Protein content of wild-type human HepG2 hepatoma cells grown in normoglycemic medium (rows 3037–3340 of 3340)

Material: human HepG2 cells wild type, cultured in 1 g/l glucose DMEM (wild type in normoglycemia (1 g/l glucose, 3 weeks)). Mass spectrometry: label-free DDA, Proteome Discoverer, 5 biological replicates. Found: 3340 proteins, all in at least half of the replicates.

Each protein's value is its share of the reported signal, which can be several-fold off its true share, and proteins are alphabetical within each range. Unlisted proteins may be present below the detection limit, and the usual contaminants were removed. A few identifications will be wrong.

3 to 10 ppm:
- ARGLU1 – Arginine and glutamate-rich protein 1
- CNOT2 – CCR4-NOT transcription complex subunit 2
- EPHB4 – Ephrin type-B receptor 4
- GBA1 – Lysosomal acid glucosylceramidase
- GCC2 – GRIP and coiled-coil domain-containing protein 2
- GTF3C3 – General transcription factor 3C polypeptide 3
- MAP2K1 – Dual specificity mitogen-activated protein kinase kinase 1
- MEP1A – Meprin A subunit alpha
- PBRM1 – Protein polybromo-1
- PPP1R21 – Protein phosphatase 1 regulatory subunit 21
- PPP2R2A – Serine/threonine-protein phosphatase 2A 55 kDa regulatory subunit B alpha isoform

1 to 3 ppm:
- AAR2 – Protein AAR2 homolog
- ABCB10 – ATP-binding cassette sub-family B member 10, mitochondrial
- ABCB7 – Iron-sulfur clusters transporter ABCB7, mitochondrial
- ABI2 – Abl interactor 2
- ACP2 – Lysosomal acid phosphatase
- ADNP – Activity-dependent neuroprotector homeobox protein
- AFF4 – AF4/FMR2 family member 4
- AFG2B – ATPase family gene 2 protein homolog B
- ANKLE2 – Ankyrin repeat and LEM domain-containing protein 2
- ANKRD17 – Ankyrin repeat domain-containing protein 17
- ANXA2 – Annexin A2
- ARAP1 – Arf-GAP with Rho-GAP domain, ANK repeat and PH domain-containing protein 1
- ARF4 – ADP-ribosylation factor 4
- ARG1 – Arginase-1
- ARHGEF7 – Rho guanine nucleotide exchange factor 7
- ARPC1A – Actin-related protein 2/3 complex subunit 1A
- ARSA – Arylsulfatase A
- ATG4B – Cysteine protease ATG4B
- B4GALT1 – Beta-1,4-galactosyltransferase 1
- BLOC1S3 – Biogenesis of lysosome-related organelles complex 1 subunit 3
- BRI3BP – BRI3-binding protein
- BST2 – Bone marrow stromal antigen 2
- C1orf226 – Uncharacterized protein C1orf226
- CASP8 – Caspase-8
- CBR4 – 3-oxoacyl-[acyl-carrier-protein] reductase
- CC2D1A – Coiled-coil and C2 domain-containing protein 1A
- CCNK – Cyclin-K
- CDC42BPB – Serine/threonine-protein kinase MRCK beta
- CDC42EP1 – Cdc42 effector protein 1
- CETN2 – Centrin-2
- CHADL – Chondroadherin-like protein
- CHMP4A – Charged multivesicular body protein 4a
- CHP1 – Calcineurin B homologous protein 1
- CLMN – Calmin
- CNOT11 – CCR4-NOT transcription complex subunit 11
- COG6 – Conserved oligomeric Golgi complex subunit 6
- COPS3 – COP9 signalosome complex subunit 3
- COPS9 – COP9 signalosome complex subunit 9
- CORO7 – Coronin-7
- CP – Ceruloplasmin
- CPNE3 – Copine-3
- CPNE7 – Copine-7
- CREB1 – Cyclic AMP-responsive element-binding protein 1
- CSTF1 – Cleavage stimulation factor subunit 1
- CTDSP1 – Carboxy-terminal domain RNA polymerase II polypeptide A small phosphatase 1
- CYP4F3 – Cytochrome P450 4F3
- DAXX – Death domain-associated protein 6
- DCAF7 – DDB1- and CUL4-associated factor 7
- DDX24 – ATP-dependent RNA helicase DDX24
- DDX51 – ATP-dependent RNA helicase DDX51
- DENR – Density-regulated protein
- DNAJB12 – DnaJ homolog subfamily B member 12
- DNAJB14 – DnaJ homolog subfamily B member 14
- DNAJC9 – DnaJ homolog subfamily C member 9
- DPEP1 – Dipeptidase 1
- DRG2 – Developmentally-regulated GTP-binding protein 2
- DYNLL2 – Dynein light chain 2, cytoplasmic
- DYNLT1 – Dynein light chain Tctex-type 1
- EIF4G3 – Eukaryotic translation initiation factor 4 gamma 3
- EMC4 – ER membrane protein complex subunit 4
- ENSEMBL:ENSBTAP00000024146 – (Bos taurus) similar to alpha-2-macroglobulin isoform 1
- ENY2 – Transcription and mRNA export factor ENY2
- EXOC5 – Exocyst complex component 5
- EXOSC7 – Exosome complex component RRP42
- EXOSC8 – Exosome complex component RRP43
- FAM98C – Protein FAM98C
- FER – Tyrosine-protein kinase Fer
- FHOD1 – FH1/FH2 domain-containing protein 1
- FNDC3A – Fibronectin type-III domain-containing protein 3A
- FUCA2 – Plasma alpha-L-fucosidase
- GATD1 – Glutamine amidotransferase-like class 1 domain-containing protein 1
- GEMIN7 – Gem-associated protein 7
- GGA2 – ADP-ribosylation factor-binding protein GGA2
- GIT2 – ARF GTPase-activating protein GIT2
- GLYCTK – Glycerate kinase
- GNA11 – Guanine nucleotide-binding protein subunit alpha-11
- GNAQ – Guanine nucleotide-binding protein G(q) subunit alpha
- GNE – Bifunctional UDP-N-acetylglucosamine 2-epimerase/N-acetylmannosamine kinase
- GNPNAT1 – Glucosamine 6-phosphate N-acetyltransferase
- GPATCH4 – G patch domain-containing protein 4
- GPX7 – Glutathione peroxidase 7
- GTF2E1 – General transcription factor IIE subunit 1
- GTF2H4 – General transcription factor IIH subunit 4
- GTF3C2 – General transcription factor 3C polypeptide 2
- GXYLT1 – Glucoside xylosyltransferase 1
- GYS1 – Glycogen [starch] synthase, muscle
- HAAO – 3-hydroxyanthranilate 3,4-dioxygenase
- HBS1L – HBS1-like protein
- HCCS – Holocytochrome c-type synthase
- HMGB3 – High mobility group protein B3
- HS2ST1 – Heparan sulfate 2-O-sulfotransferase 1
- HTT – Huntingtin
- IFRD1 – Interferon-related developmental regulator 1
- ILK – Scaffold protein ILK
- INTS9 – Integrator complex subunit 9
- IPO7 – Importin-7
- ITPR2 – Inositol 1,4,5-trisphosphate-gated calcium channel ITPR2
- KCMF1 – E3 ubiquitin-protein ligase KCMF1
- KIAA0319L – Dyslexia-associated protein KIAA0319-like protein
- KIDINS220 – Kinase D-interacting substrate of 220 kDa
- LACTB – Serine beta-lactamase-like protein LACTB, mitochondrial
- LIN7A – Protein lin-7 homolog A
- LLGL1 – Lethal(2) giant larvae protein homolog 1
- LMF2 – Lipase maturation factor 2
- LPCAT1 – Lysophosphatidylcholine acyltransferase 1
- LSM1 – U6 snRNA-associated Sm-like protein LSm1
- LSM14B – Protein LSM14 homolog B
- LSM8 – U6 snRNA-associated Sm-like protein LSm8
- LYN – Tyrosine-protein kinase Lyn
- MAIP1 – m-AAA protease-interacting protein 1, mitochondrial
- MALT1 – Mucosa-associated lymphoid tissue lymphoma translocation protein 1
- MARVELD2 – MARVEL domain-containing protein 2
- MDN1 – Midasin
- METAP1 – Methionine aminopeptidase 1
- MFN2 – Mitofusin-2
- MRI1 – Methylthioribose-1-phosphate isomerase
- MRPL51 – Large ribosomal subunit protein mL51
- MRPL58 – Large ribosomal subunit protein mL62
- MRPS24 – Small ribosomal subunit protein uS3m
- MTA2 – Metastasis-associated protein MTA2
- MTFP1 – Mitochondrial fission process protein 1
- MTFR1 – Mitochondrial fission regulator 1
- MTFR1L – Mitochondrial fission regulator 1-like
- MYL6B – Myosin light chain 6B
- NAA25 – N-alpha-acetyltransferase 25, NatB auxiliary subunit
- NAA30 – N-alpha-acetyltransferase 30
- NARS2 – Asparaginyl-tRNA synthetase
- NBAS – NBAS subunit of NRZ tethering complex
- NCOR1 – Nuclear receptor corepressor 1
- NDUFA11 – NADH dehydrogenase [ubiquinone] 1 alpha subcomplex subunit 11
- NDUFB2 – NADH dehydrogenase [ubiquinone] 1 beta subcomplex subunit 2, mitochondrial
- NELFCD – Negative elongation factor C/D
- NIP7 – 60S ribosome subunit biogenesis protein NIP7 homolog
- NLE1 – Notchless protein homolog 1
- NME6 – Nucleoside diphosphate kinase 6
- NOL11 – Nucleolar protein 11
- NOP53 – Ribosome biogenesis protein NOP53
- NUBP1 – Cytosolic Fe-S cluster assembly factor NUBP1
- NUP58 – Nucleoporin p58/p45
- NUP85 – Nuclear pore complex protein Nup85
- OAS3 – 2'-5'-oligoadenylate synthase 3
- ORM2 – Alpha-1-acid glycoprotein 2
- OSBPL8 – Oxysterol-binding protein-related protein 8
- OXSM – 3-oxoacyl-[acyl-carrier-protein] synthase, mitochondrial
- PALS2 – Protein PALS2
- PDPR – Pyruvate dehydrogenase phosphatase regulatory subunit, mitochondrial
- PDZD11 – PDZ domain-containing protein 11
- PEF1 – Peflin
- PEX13 – Peroxisomal membrane protein PEX13
- PHF14 – PHD finger protein 14
- POLR2G – DNA-directed RNA polymerase II subunit RPB7
- PPM1H – Protein phosphatase 1H
- PPP2R1B – Serine/threonine-protein phosphatase 2A 65 kDa regulatory subunit A beta isoform
- PPP3CA – Protein phosphatase 3 catalytic subunit alpha
- PPP4R1 – Serine/threonine-protein phosphatase 4 regulatory subunit 1
- PRPSAP2 – Phosphoribosyl pyrophosphate synthase-associated protein 2
- PRSS8 – Prostasin
- PSAP – Prosaposin
- PSMB3 – Proteasome subunit beta type-3
- PTPMT1 – Phosphatidylglycerophosphatase and protein-tyrosine phosphatase 1
- PTPRF – Receptor-type tyrosine-protein phosphatase F
- PUDP – Pseudouridine-5'-phosphatase
- Q1RMK2 – (Bos taurus) IGHM protein
- QTRT2 – Queuine tRNA-ribosyltransferase accessory subunit 2
- RAB11FIP1 – Rab11 family-interacting protein 1
- RAB4A – Ras-related protein Rab-4A
- RAB4B – Ras-related protein Rab-4B
- RAP1A – Ras-related protein Rap-1A
- RBM28 – RNA-binding protein 28
- RBM47 – RNA-binding protein 47
- RBM5 – RNA-binding protein 5
- RCL1 – RNA 3'-terminal phosphate cyclase-like protein
- REPS1 – RalBP1-associated Eps domain-containing protein 1
- RIC8A – Chaperone Ric-8A
- RMND1 – Required for meiotic nuclear division protein 1 homolog
- RNGTT – mRNA-capping enzyme
- RRM1 – Ribonucleoside-diphosphate reductase large subunit
- RTCA – RNA 3'-terminal phosphate cyclase
- S100A13 – Protein S100-A13
- SAMD1 – Sterile alpha motif domain-containing protein 1
- SEC61A1 – Protein transport protein Sec61 subunit alpha isoform 1
- SERPINE2 – Glia-derived nexin
- SETD1A – Histone-lysine N-methyltransferase SETD1A
- SH3BP1 – SH3 domain-binding protein 1
- SKIC8 – Superkiller complex protein 8
- SLC19A3 – Thiamine transporter 2
- SLC2A3 – Solute carrier family 2, facilitated glucose transporter member 3
- SLC4A7 – Sodium bicarbonate cotransporter 3
- SLC7A1 – High affinity cationic amino acid transporter 1
- SMAD2 – Mothers against decapentaplegic homolog 2
- SMARCA2 – SWI/SNF-related matrix-associated actin-dependent regulator of chromatin subfamily A member 2
- SMARCA4 – SWI/SNF-related matrix-associated actin-dependent regulator of chromatin subfamily A member 4
- SMARCC2 – SWI/SNF complex subunit SMARCC2
- SNX4 – Sorting nexin-4
- SOAT1 – Sterol O-acyltransferase 1
- SOAT2 – Sterol O-acyltransferase 2
- SPAG1 – Sperm-associated antigen 1
- SPATA20 – Spermatogenesis-associated protein 20
- SPTLC3 – Serine palmitoyltransferase 3
- SRBD1 – S1 RNA-binding domain-containing protein 1
- STAT6 – Signal transducer and activator of transcription 6
- STBD1 – Starch-binding domain-containing protein 1
- STX10 – Syntaxin-10
- STX5 – Syntaxin-5
- SYAP1 – Synapse-associated protein 1
- SYNE2 – Nesprin-2
- SYNE3 – Nesprin-3
- TACO1 – Translational activator of cytochrome c oxidase 1
- TBL1XR1 – F-box-like/WD repeat-containing protein TBL1XR1
- TCAF1 – TRPM8 channel-associated factor 1
- TGFBI – Transforming growth factor-beta-induced protein ig-h3
- THYN1 – Thymocyte nuclear protein 1
- TIMMDC1 – Complex I assembly factor TIMMDC1, mitochondrial
- TMED9 – Transmembrane emp24 domain-containing protein 9
- TMEM165 – Putative divalent cation/proton antiporter TMEM165
- TMEM222 – Transmembrane protein 222
- TRIP10 – Cdc42-interacting protein 4
- TRMT10C – tRNA methyltransferase 10 homolog C
- TRMT5 – tRNA (guanine(37)-N(1))-methyltransferase
- TRNT1 – CCA tRNA nucleotidyltransferase 1, mitochondrial
- TTC17 – Tetratricopeptide repeat protein 17
- TTYH3 – Protein tweety homolog 3
- UBL7 – Ubiquitin-like protein 7
- UBLCP1 – Ubiquitin-like domain-containing CTD phosphatase 1
- UCHL3 – Ubiquitin carboxyl-terminal hydrolase isozyme L3
- UGT2B7 – UDP-glucuronosyltransferase 2B7
- URB1 – Nucleolar pre-ribosomal-associated protein 1
- URI1 – Unconventional prefoldin RPB5 interactor 1
- USP11 – Ubiquitin carboxyl-terminal hydrolase 11
- USP19 – Ubiquitin carboxyl-terminal hydrolase 19
- USP9X – Ubiquitin carboxyl-terminal hydrolase 9X
- VBP1 – Prefoldin subunit 3
- VPS33B – Vacuolar protein sorting-associated protein 33B
- VRK1 – Serine/threonine-protein kinase VRK1
- WDR70 – WD repeat-containing protein 70
- XPOT – Exportin-T
- XXYLT1 – Xyloside xylosyltransferase 1
- YTHDF1 – YTH domain-containing family protein 1
- ZC3H15 – Zinc finger CCCH domain-containing protein 15
- ZNF346 – Zinc finger protein 346

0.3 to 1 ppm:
- ABITRAM – Protein Abitram
- AGO2 – Protein argonaute-2
- ANO6 – Anoctamin-6
- BORCS6 – BLOC-1-related complex subunit 6
- C1orf50 – Uncharacterized protein C1orf50
- CBX4 – E3 SUMO-protein ligase CBX4
- DDO – D-aspartate oxidase
- DDX50 – ATP-dependent RNA helicase DDX50
- DNAJC2 – DnaJ homolog subfamily C member 2
- EFL1 – Elongation factor-like GTPase 1
- EHMT2 – Histone-lysine N-methyltransferase EHMT2
- EIPR1 – EARP and GARP complex-interacting protein 1
- ENSEMBL:ENSBTAP00000018229 – (Bos taurus) 54 kDa protein
- ERLEC1 – Endoplasmic reticulum lectin 1
- GATB – Glutamyl-tRNA(Gln) amidotransferase subunit B, mitochondrial
- GOLPH3 – Golgi phosphoprotein 3
- GPR89B – Golgi pH regulator B
- GTF2B – Transcription initiation factor IIB
- GTF2E2 – Transcription initiation factor IIE subunit beta
- GTPBP1 – GTP-binding protein 1
- HKDC1 – Hexokinase HKDC1
- IBTK – Inhibitor of Bruton tyrosine kinase
- ISYNA1 – Inositol-3-phosphate synthase 1
- IWS1 – Protein IWS1 homolog
- KIF16B – Kinesin-like protein KIF16B
- MBD3 – Methyl-CpG-binding domain protein 3
- MTCH1 – Mitochondrial carrier homolog 1
- NRM – Nurim
- NT5DC1 – 5'-nucleotidase domain-containing protein 1
- NUDT16 – U8 snoRNA-decapping enzyme
- NUP54 – Nucleoporin p54
- PCIF1 – mRNA (2'-O-methyladenosine-N(6)-)-methyltransferase
- PDLIM2 – PDZ and LIM domain protein 2
- PNPLA6 – Patatin-like phospholipase domain-containing protein 6
- POLR2J – DNA-directed RNA polymerase II subunit RPB11-a
- RAF1 – RAF proto-oncogene serine/threonine-protein kinase
- RNF2 – E3 ubiquitin-protein ligase RING2
- SCAF4 – SR-related and CTD-associated factor 4
- SLC12A5 – Solute carrier family 12 member 5
- SNX15 – Sorting nexin-15
- TARBP2 – RISC-loading complex subunit TARBP2
- TENT4B – Terminal nucleotidyltransferase 4B
- TIMM23 – Mitochondrial import inner membrane translocase subunit Tim23
- UAP1 – UDP-N-acetylhexosamine pyrophosphorylase
- UBR5 – E3 ubiquitin-protein ligase UBR5
- VPS11 – Vacuolar protein sorting-associated protein 11 homolog
- VPS29 – Vacuolar protein sorting-associated protein 29
- VPS51 – Vacuolar protein sorting-associated protein 51 homolog
- WDR3 – WD repeat-containing protein 3
- WDR6 – tRNA (34-2'-O)-methyltransferase regulator WDR6
- YIPF1 – Protein YIPF1
- YKT6 – Synaptobrevin homolog YKT6

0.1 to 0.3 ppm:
- FOXRED2 – FAD-dependent oxidoreductase domain-containing protein 2